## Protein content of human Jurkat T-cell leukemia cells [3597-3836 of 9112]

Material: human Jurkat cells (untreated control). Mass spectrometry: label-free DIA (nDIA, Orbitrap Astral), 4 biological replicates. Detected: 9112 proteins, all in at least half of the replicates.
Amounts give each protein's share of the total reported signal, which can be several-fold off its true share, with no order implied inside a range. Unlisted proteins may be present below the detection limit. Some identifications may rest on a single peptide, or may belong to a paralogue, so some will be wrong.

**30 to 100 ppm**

| gene | name |
| --- | --- |
| ERI3 | ERI1 exoribonuclease 3 |
| TEX30 | Testis-expressed protein 30 |

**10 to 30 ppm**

| gene | protein name |
| --- | --- |
| AAR2 | Protein AAR2 homolog |
| ABI2 | Abl interactor 2 |
| ACAP2 | Arf-GAP with coiled-coil, ANK repeat and PH domain-containing protein 2 |
| ADNP | Activity-dependent neuroprotector homeobox protein |
| ADNP2 | Activity-dependent neuroprotector homeobox protein 2 |
| ADPGK | ADP-dependent glucokinase |
| AKT1 | RAC-alpha serine/threonine-protein kinase |
| AKT3 | RAC-gamma serine/threonine-protein kinase |
| ALCAM | CD166 antigen |
| ANAPC2 | Anaphase-promoting complex subunit 2 |
| ANKRD52 | Serine/threonine-protein phosphatase 6 regulatory ankyrin repeat subunit C |
| APOOL | MICOS complex subunit MIC27 |
| ARB2A | Cotranscriptional regulator ARB2A |
| ARFIP2 | Arfaptin-2 |
| ARHGAP45 | Rho GTPase-activating protein 45 |
| ARHGEF18 | Rho guanine nucleotide exchange factor 18 |
| ARMCX3 | Armadillo repeat-containing X-linked protein 3 |
| ASF1B | Histone chaperone ASF1B |
| ASPSCR1 | Tether containing UBX domain for GLUT4 |
| ATRX | Transcriptional regulator ATRX |
| ATXN3 | Ataxin-3 |
| BABAM2 | BRISC and BRCA1-A complex member 2 |
| BAG5 | BAG family molecular chaperone regulator 5 |
| BCKDHA | 2-oxoisovalerate dehydrogenase subunit alpha, mitochondrial |
| BCKDK | Branched-chain alpha-ketoacid dehydrogenase kinase |
| BIRC6 | Dual E2 ubiquitin-conjugating enzyme/E3 ubiquitin-protein ligase BIRC6 |
| BRCC3 | Lys-63-specific deubiquitinase BRCC36 |
| C11orf54 | Ester hydrolase C11orf54 |
| C11orf68 | UPF0696 protein C11orf68 |
| C8orf82 | UPF0598 protein C8orf82 |
| C9orf78 | Splicing factor C9orf78 |
| CAMK1D | Calcium/calmodulin-dependent protein kinase type 1D |
| CAND2 | Cullin-associated NEDD8-dissociated protein 2 |
| CASP2 | Caspase-2 |
| CBS | Cystathionine beta-synthase |
| CC2D1B | Coiled-coil and C2 domain-containing protein 1B |
| CCDC51 | Mitochondrial potassium channel |
| CD2 | T-cell surface antigen CD2 |
| CD53 | Leukocyte surface antigen CD53 |
| CDC34 | Ubiquitin-conjugating enzyme E2 R1 |
| CERT1 | Ceramide transfer protein |
| CHAC2 | Glutathione-specific gamma-glutamylcyclotransferase 2 |
| CHAF1A | Chromatin assembly factor 1 subunit A |
| CHCHD4 | Mitochondrial intermembrane space import and assembly protein 40 |
| CHD7 | Chromodomain-helicase-DNA-binding protein 7 |
| CIAO2A | Cytosolic iron-sulfur assembly component 2A |
| CMTM3 | CKLF-like MARVEL transmembrane domain-containing protein 3 |
| CMTR1 | Cap-specific mRNA (nucleoside-2'-O-)-methyltransferase 1 |
| CNOT11 | CCR4-NOT transcription complex subunit 11 |
| COG6 | Conserved oligomeric Golgi complex subunit 6 |
| COG7 | Conserved oligomeric Golgi complex subunit 7 |
| COMMD10 | COMM domain-containing protein 10 |
| CPA4 | Carboxypeptidase A4 |
| CRIP1 | Cysteine-rich protein 1 |
| CROCC | Rootletin |
| CTDP1 | RNA polymerase II subunit A C-terminal domain phosphatase |
| CTDSPL2 | CTD small phosphatase-like protein 2 |
| DCAF1 | DDB1- and CUL4-associated factor 1 |
| DENND10P1 | Putative DENN domain-containing protein 10 B |
| DIAPH2 | Protein diaphanous homolog 2 |
| DLG1 | Disks large homolog 1 |
| DNAJB6 | DnaJ homolog subfamily B member 6 |
| DOCK10 | Dedicator of cytokinesis protein 10 |
| DOCK6 | Dedicator of cytokinesis protein 6 |
| DTD1 | D-aminoacyl-tRNA deacylase 1 |
| DYNC2H1 | Cytoplasmic dynein 2 heavy chain 1 |
| ECSIT | Evolutionarily conserved signaling intermediate in Toll pathway, mitochondrial |
| EIF2AK4 | eIF-2-alpha kinase GCN2 |
| ELF1 | ETS-related transcription factor Elf-1 |
| ELOA | Elongin-A |
| ENDOG | Endonuclease G, mitochondrial |
| EP400 | E1A-binding protein p400 |
| EPN1 | Epsin-1 |
| ERC1 | ELKS/Rab6-interacting/CAST family member 1 |
| ERGIC2 | Endoplasmic reticulum-Golgi intermediate compartment protein 2 |
| ERLEC1 | Endoplasmic reticulum lectin 1 |
| FADD | FAS-associated death domain protein |
| FUCA1 | Tissue alpha-L-fucosidase |
| GAA | Lysosomal alpha-glucosidase |
| GALE | UDP-glucose 4-epimerase |
| GEMIN6 | Gem-associated protein 6 |
| GID8 | Glucose-induced degradation protein 8 homolog |
| GNPAT | Dihydroxyacetone phosphate acyltransferase |
| GOLGA3 | Golgin subfamily A member 3 |
| H2BC1 | Histone H2B type 1-A |
| HACL1 | 2-hydroxyacyl-CoA lyase 1 |
| HAUS5 | HAUS augmin-like complex subunit 5 |
| HOMER1 | Homer protein homolog 1 |
| IKBIP | Inhibitor of nuclear factor kappa-B kinase-interacting protein |
| IKBKG | NF-kappa-B essential modulator |
| INPP4A | Inositol polyphosphate-4-phosphatase type I A |
| INPP5F | Phosphatidylinositide phosphatase SAC2 |
| INTS1 | Integrator complex subunit 1 |
| INTS9 | Integrator complex subunit 9 |
| IRF3 | Interferon regulatory factor 3 |
| ISOC2 | Isochorismatase domain-containing protein 2 |
| JAGN1 | Protein jagunal homolog 1 |
| JAKMIP1 | Janus kinase and microtubule-interacting protein 1 |
| JUND | Transcription factor JunD |
| KATNA1 | Katanin p60 ATPase-containing subunit A1 |
| KIF1B | Kinesin-like protein KIF1B |
| KIF23 | Kinesin-like protein KIF23 |
| KRAS | GTPase KRas |
| LIMS1 | LIM and senescent cell antigen-like-containing domain protein 1 |
| LIPA | Lysosomal acid lipase/cholesteryl ester hydrolase |
| LRRC57 | Leucine-rich repeat-containing protein 57 |
| MAN2C1 | Alpha-mannosidase 2C1 |
| MAP2 | Microtubule-associated protein 2 |
| MAPKAPK3 | MAP kinase-activated protein kinase 3 |
| MARCKSL1 | MARCKS-related protein |
| MED25 | Mediator of RNA polymerase II transcription subunit 25 |
| MGME1 | Mitochondrial genome maintenance exonuclease 1 |
| MIA3 | Transport and Golgi organization protein 1 homolog |
| MNAT1 | CDK-activating kinase assembly factor MAT1 |
| MORC2 | ATPase MORC2 |
| MPP1 | 55 kDa erythrocyte membrane protein |
| MPV17L2 | Mpv17-like protein 2 |
| MRM1 | rRNA methyltransferase 1, mitochondrial |
| MRPL33 | Large ribosomal subunit protein bL33m |
| MRPL55 | Large ribosomal subunit protein mL55 |
| MRPS18B | Small ribosomal subunit protein mS40 |
| MRPS5 | Small ribosomal subunit protein uS5m |
| MTFP1 | Mitochondrial fission process protein 1 |
| MTMR2 | Phosphatidylinositol-3,5-bisphosphate 3-phosphatase MTMR2 |
| MTMR6 | Phosphatidylinositol-3,5-bisphosphate 3-phosphatase MTMR6 |
| MYO1C | Unconventional myosin-Ic |
| NCAPD3 | Condensin-2 complex subunit D3 |
| NCKIPSD | NCK-interacting protein with SH3 domain |
| NDRG2 | Protein NDRG2 |
| NECAP2 | Adaptin ear-binding coat-associated protein 2 |
| NEDD4 | E3 ubiquitin-protein ligase NEDD4 |
| NFKB2 | Nuclear factor NF-kappa-B p100 subunit |
| NFKBIB | NF-kappa-B inhibitor beta |
| NME7 | Nucleoside diphosphate kinase homolog 7 |
| NOM1 | Nucleolar MIF4G domain-containing protein 1 |
| NRF1 | Nuclear respiratory factor 1 |
| NSMCE3 | Non-structural maintenance of chromosomes element 3 homolog |
| ORC2 | Origin recognition complex subunit 2 |
| ORC5 | Origin recognition complex subunit 5 |
| ORMDL1 | ORM1-like protein 1 |
| OTULIN | Ubiquitin thioesterase otulin |
| PARG | Poly(ADP-ribose) glycohydrolase |
| PARP16 | Protein mono-ADP-ribosyltransferase PARP16 |
| PC | Pyruvate carboxylase, mitochondrial |
| PDK3 | [Pyruvate dehydrogenase (acetyl-transferring)] kinase isozyme 3, mitochondrial |
| PDLIM7 | PDZ and LIM domain protein 7 |
| PEX5 | Peroxisomal targeting signal 1 receptor |
| PHC3 | Polyhomeotic-like protein 3 |
| PHF14 | PHD finger protein 14 |
| PHF2 | Lysine-specific demethylase PHF2 |
| PIAS2 | E3 SUMO-protein ligase PIAS2 |
| PIGS | GPI-anchor transamidase component PIGS |
| PIGT | GPI-anchor transamidase component PIGT |
| PIGU | GPI-anchor transamidase component PIGU |
| PIK3C2A | Phosphatidylinositol 4-phosphate 3-kinase C2 domain-containing subunit alpha |
| PIKFYVE | 1-phosphatidylinositol 3-phosphate 5-kinase |
| PINX1 | PIN2/TERF1-interacting telomerase inhibitor 1 |
| PIP4P1 | Type 1 phosphatidylinositol 4,5-bisphosphate 4-phosphatase |
| POFUT1 | GDP-fucose protein O-fucosyltransferase 1 |
| POGLUT2 | Protein O-glucosyltransferase 2 |
| POLR3C | DNA-directed RNA polymerase III subunit RPC3 |
| POM121C | Nuclear envelope pore membrane protein POM 121C |
| POP4 | Ribonuclease P protein subunit p29 |
| PPM1B | Protein phosphatase 1B |
| PPP2R2D | Serine/threonine-protein phosphatase 2A 55 kDa regulatory subunit B delta isoform |
| PRAF2 | PRA1 family protein 2 |
| PSMG4 | Proteasome assembly chaperone 4 |
| PTP4A2 | Protein tyrosine phosphatase type IVA 2 |
| PTPN9 | Tyrosine-protein phosphatase non-receptor type 9 |
| QPCTL | Glutaminyl-peptide cyclotransferase-like protein |
| RAB33A | Ras-related protein Rab-33A |
| RABGAP1 | Rab GTPase-activating protein 1 |
| RABGEF1 | Rab5 GDP/GTP exchange factor |
| RAP2A | Ras-related protein Rap-2a |
| RAP2B | Ras-related protein Rap-2b |
| RGS14 | Regulator of G-protein signaling 14 |
| RIC8B | Chaperone Ric-8B |
| RIPK1 | Receptor-interacting serine/threonine-protein kinase 1 |
| RMC1 | Regulator of MON1-CCZ1 complex |
| RSRC1 | Serine/Arginine-related protein 53 |
| SAC3D1 | SAC3 domain-containing protein 1 |
| SASH1 | SAM and SH3 domain-containing protein 1 |
| SBNO2 | Protein strawberry notch homolog 2 |
| SCAF11 | Protein SCAF11 |
| SDHC | Succinate dehydrogenase cytochrome b560 subunit, mitochondrial |
| SELENOI | Ethanolaminephosphotransferase 1 |
| SHC1 | SHC-transforming protein 1 |
| SIRT5 | NAD-dependent protein deacylase sirtuin-5, mitochondrial |
| SLC25A20 | Mitochondrial carnitine/acylcarnitine carrier protein |
| SLC43A3 | Equilibrative nucleobase transporter 1 |
| SLU7 | Pre-mRNA-splicing factor SLU7 |
| SMAD1 | Mothers against decapentaplegic homolog 1 |
| SMG1 | Serine/threonine-protein kinase SMG1 |
| SNUPN | Snurportin-1 |
| SP3 | Transcription factor Sp3 |
| SPC25 | Kinetochore protein Spc25 |
| SPEN | Msx2-interacting protein |
| SPTY2D1 | Protein SPT2 homolog |
| SQSTM1 | Sequestosome-1 |
| SRPRA | Signal recognition particle receptor subunit alpha |
| STAG1 | Cohesin subunit SA-1 |
| STING1 | Stimulator of interferon genes protein |
| STK17A | Serine/threonine-protein kinase 17A |
| STK4 | Serine/threonine-protein kinase 4 |
| STOM | Stomatin |
| STRN | Striatin |
| STX8 | Syntaxin-8 |
| STXBP2 | Syntaxin-binding protein 2 |
| SYK | Tyrosine-protein kinase SYK |
| TBC1D22A | TBC1 domain family member 22A |
| THG1L | Probable tRNA(His) guanylyltransferase |
| TIMM21 | Mitochondrial import inner membrane translocase subunit Tim21 |
| TMEM14C | Transmembrane protein 14C |
| TMEM201 | Transmembrane protein 201 |
| TMEM256 | Transmembrane protein 256 |
| TTC39C | Tetratricopeptide repeat protein 39C |
| TTK | Dual specificity protein kinase TTK |
| TUBGCP4 | Gamma-tubulin complex component 4 |
| TXNDC9 | Thioredoxin domain-containing protein 9 |
| UBAP2 | Ubiquitin-associated protein 2 |
| UBE2Z | Ubiquitin-conjugating enzyme E2 Z |
| UBL4A | Ubiquitin-like protein 4A |
| UBR5 | E3 ubiquitin-protein ligase UBR5 |
| UQCC6 | Ubiquinol-cytochrome c reductase complex assembly factor 6 |
| VPS33B | Vacuolar protein sorting-associated protein 33B |
| WASHC2A | WASH complex subunit 2A |
| WASHC3 | WASH complex subunit 3 |
| WDR41 | WD repeat-containing protein 41 |
| WDR55 | WD repeat-containing protein 55 |
| XRN1 | 5'-3' exoribonuclease 1 |
| YEATS4 | YEATS domain-containing protein 4 |
| YIF1A | Protein YIF1A |
| YIPF3 | Protein YIPF3 |
| YJU2 | Splicing factor YJU2 |
| YTHDC2 | 3'-5' RNA helicase YTHDC2 |
| ZC3HC1 | Zinc finger C3HC-type protein 1 |
| ZMIZ2 | Zinc finger MIZ domain-containing protein 2 |
| ZNF217 | Zinc finger protein 217 |